## I79_019367, Heterogeneous nuclear ribonucleoprotein D0 in Cricetulus griseus

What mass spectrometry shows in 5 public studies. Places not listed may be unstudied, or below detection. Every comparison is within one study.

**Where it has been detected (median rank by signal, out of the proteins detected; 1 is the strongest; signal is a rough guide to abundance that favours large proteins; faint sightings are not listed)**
CHO-K1 cells; no. 310 of 4400 (3 studies, 140 to 310)
CHO-K1GS cells; no. 1100 of 4700 (1 study)

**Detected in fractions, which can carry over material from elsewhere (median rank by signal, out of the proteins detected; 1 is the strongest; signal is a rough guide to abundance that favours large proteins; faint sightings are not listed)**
CHO cells, subcellular fractions pooled; no. 150 of 4600 (1 study)
CHO cells, culture medium; no. 370 of 1400 (1 study)